**Akkermansia muciniphila Universal stress protein (Amuc_0071)**

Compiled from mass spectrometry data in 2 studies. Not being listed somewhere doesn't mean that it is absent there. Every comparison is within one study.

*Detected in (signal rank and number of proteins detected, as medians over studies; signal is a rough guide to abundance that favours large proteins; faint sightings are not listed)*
• cultured cells	#700 of 1500 (1 study)

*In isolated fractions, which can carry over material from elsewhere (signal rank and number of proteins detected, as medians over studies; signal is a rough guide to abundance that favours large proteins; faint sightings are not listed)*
• cultured cells, extracellular vesicles	#320 of 1200 (1 study)

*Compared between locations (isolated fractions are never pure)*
• secreted fractions of Akkermansia muciniphila culture medium; extracellular vesicles vs EV-free supernatant: 4.1× higher (n=3)